Title: Small molecules in a culture extract of a soil Pseudomonas monteilii isolate

In this sample a Pseudomonas monteilii strain from Wisconsin soil was grown in a small liquid culture. The culture was extracted with methanol by solid-phase extraction and analysed by LC-MS/MS. Compounds were identified by library matching of fragment spectra.

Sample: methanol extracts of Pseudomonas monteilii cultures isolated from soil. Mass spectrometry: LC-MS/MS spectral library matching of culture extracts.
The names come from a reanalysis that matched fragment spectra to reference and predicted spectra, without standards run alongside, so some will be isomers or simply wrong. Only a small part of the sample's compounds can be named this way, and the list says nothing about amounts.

5'-Methylthioadenosine; cyclo(Tyr-Pro); Indole-3-acetaldehyde; Lumichrome; Phe-C8:0; Trp-C8:0.

5'-Methylthioadenosine is a by-product of polyamine synthesis and of other S-adenosylmethionine-using reactions, and is a normal bacterial metabolite. Two N-octanoyl amino acids, of phenylalanine and tryptophan, were matched, though the exact acyl isomers are uncertain.